**PLAA, Phospholipase A2 activating protein, Felis catus**

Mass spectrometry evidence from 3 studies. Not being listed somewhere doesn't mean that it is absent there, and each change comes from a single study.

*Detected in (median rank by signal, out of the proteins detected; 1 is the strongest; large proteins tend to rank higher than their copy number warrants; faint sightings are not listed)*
skeletal muscle [#810 of 2100 (1 study)]
renal cortex [#1300 of 2600 (1 study)]
oocytes [#1500 of 3200 (1 study)]